Title: SOSS complex subunit B2 (NABP1) in Homo sapiens [Q96AH0]

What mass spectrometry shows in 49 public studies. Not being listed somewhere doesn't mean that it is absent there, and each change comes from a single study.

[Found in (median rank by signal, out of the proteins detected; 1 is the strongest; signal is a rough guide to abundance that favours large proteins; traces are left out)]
• MFM223 and MDA-MB-231 cells | #2600 of 6900 (1 study)
• A375 cells | #3100 of 6800 (3 studies, 3100 to 4800)
• iPSC-derived macrophages | #4000 of 9100 (1 study)
• blood neutrophils | #3000 of 5000 (1 study)
• pleura | #3400 of 5500 (1 study)
• fibroblasts | #4100 of 7600 (1 study)
• K562 cells | #4300 of 7900 (2 studies, 3400 to 5200)
• leukemic stem/progenitor cells | #4400 of 7800 (1 study)
• THP-1 cells | #3900 of 6000 (1 study)
• HEK293 cells | #4500 of 8100 (3 studies, 3300 to 5100)
• HepG2 cells | #4800 of 9000 (2 studies, 4500 to 5100)
• PSN1 cells | #4900 of 8900 (1 study)
• SW620 cells | #4400 of 6500 (1 study)
• HEK293T cells | #5300 of 9600 (3 studies, 5000 to 6600)
• mobilized peripheral blood CD34+ cells | #5000 of 8300 (1 study)
• HCT116 cells | #5000 of 7800 (1 study)
• MDA-MB-468 cells | #5800 of 11000 (1 study)
• lymphoma cell lines | #5400 of 9100 (1 study)
• 1321N1 cells | #6700 of 11000 (1 study)
• kidney tubular epithelial cells | #6300 of 9200 (1 study)
• HT-1080 cells | #6200 of 8900 (1 study)

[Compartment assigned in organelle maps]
• nucleus | NCI-H2009 cells, SGBS preadipocytes

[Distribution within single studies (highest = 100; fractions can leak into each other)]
• TALL-104 cells 100, DND-41 cells 99, CCRF-HSB-2 cells 81, COG-LL-356h cells 75, down to Kasumi-9 cells 16

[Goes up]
• triciribine (6 h) vs DMSO (6 h) [human ALL-SIL T-cell acute lymphoblastic leukemia cells]: 1.4× (n=4)
• EBV infection (2 days) vs uninfected [primary B cells isolated from human peripheral blood and cultured]: 2.2× (n=3)
• covalent PIN1 inhibitor CL41 vs DMSO [cultured human cells]: 1.4× (n=2)
• covalent PIN1 inhibitor CL71 vs DMSO [cultured human cells]: 1.3× (n=2)
• elesclomol with CuCl2 vs vehicle (DMSO) [human HT-1080 fibrosarcoma cells]: 1.9× (n=3)
• NCGC-6782 (1 µM, 24 h) vs DMSO [human HT-1080 cells]: 2.2× (n=4)
• day 17 of differentiation vs day 0 [human induced pluripotent stem cells differentiated into keratinocytes in culture]: quantified only in Day 17 (n=5)
• erdafitinib-resistant vs parental [human JMSU1 bladder cancer cells]: 2× (n=3)
• ZNF217 knockout vs wild type [human RC-K8 lymphoma cell clones]: 1.5× (n=4)
• H2O2 (20 min) vs untreated [chromatin fraction of human U2OS cells]: 2.9× (n=4)
• H2O2 (60 min) vs untreated [chromatin fraction of human U2OS cells]: 2.8× (n=4)
• TBXT-inhibiting DARPin D4 vs control DARPin E3_5, both with non-targeting sgRNA [human UM-Chor1 chordoma cells expressing Cas9]: 1.7× (n=3)

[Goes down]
• 22Rv1 prostate cancer cells vs benign RWPE-1 cells, both in MEM [human 22Rv1 prostate cancer cells vs human RWPE-1 benign prostate epithelial cells]: quantified only in RWPE-1 MEM (n=3)
• TGFB1 (10 ng/mL, 48 h) vs untreated [human HCCLM3 hepatocellular carcinoma cells]: 2.2× (n=3)
• DMAG-17 (3 days) vs untreated [proliferative early-passage human IMR90 lung fibroblasts]: 1.8× (n=3)
• serum starvation (0.01% FBS, 1 day) vs complete medium [proliferative early-passage human IMR90 lung fibroblasts]: 1.8× (n=3)
• LNCaP prostate cancer cells vs benign RWPE-1 cells, both in MEM [human LNCaP prostate cancer cells vs human RWPE-1 benign prostate epithelial cells]: 3.3× (n=3)
• palbociclib (7 days) vs DMSO, in serum-containing medium [human MDA-MB-231 breast cancer cells]: 1.4× (n=2)
• E14 (1 µM, 18 h) vs DMSO [human MM.1S multiple myeloma cells]: 1.7× (n=4)
• DOT1L inhibitor plus EZH2 inhibitor vs DMSO [human OCI-Ly8 diffuse large B cell lymphoma cells]: 1.7× (n=4)
• 5 uM brequinar (24 h) vs DMSO [human PaTu-8988T pancreatic cancer cells]: 2.4× (n=3)
• PC3 prostate cancer cells vs benign RWPE-1 cells, both in MEM [human PC3 prostate cancer cells vs human RWPE-1 benign prostate epithelial cells]: 1.9× (n=3)
• KSFM vs MEM culture medium in RWPE-1 cells [human RWPE-1 benign prostate epithelial cells]: 2.8× (n=3)
• rosiglitazone vs DMSO (8 days) [in vitro differentiated human SGBS adipocytes]: 1.9× (n=3)
• differentiation for 10 days vs undifferentiated, wild type [human SH-SY5Y neuroblastoma cells]: 1.9× (n=3)
• DOT1L inhibitor plus EZH2 inhibitor vs DMSO [human SU-DHL-6 diffuse large B cell lymphoma cells]: 1.9× (n=4)

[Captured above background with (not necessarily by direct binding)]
• nucleosome pull-down vs empty beads [streptavidin-bead pull-downs from human HEK293T cell lysate]: quantified only in nucleosome (n=3)
• chromatosome (unmodified H1.2) pull-down vs empty beads [streptavidin-bead pull-downs from human HEK293T cell lysate]: quantified only in chromatosome unmodified (n=3)
• HA-RPB3 pull-down vs untagged control pull-down [anti-HA pull-downs of the chromatin fraction from human U2OS SPT6-AID cells]: quantified only in HA-RPB3 control (n=3)

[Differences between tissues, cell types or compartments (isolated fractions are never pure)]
• nucleus vs cytosol, resting cells [Homo sapiens CD4+ T cells]: 3.9× higher (n=3)